LYPLA1 – Abhydrolase_2 domain-containing protein, Cavia porcellus

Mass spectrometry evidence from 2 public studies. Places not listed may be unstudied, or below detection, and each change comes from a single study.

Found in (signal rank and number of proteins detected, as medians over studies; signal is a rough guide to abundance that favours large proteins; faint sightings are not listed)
cochlea: #790 of 1300 (1 study)
retina: #2000 of 6600 (1 study)
choroid: #2500 of 6700 (1 study)
sclera: #2600 of 6100 (1 study)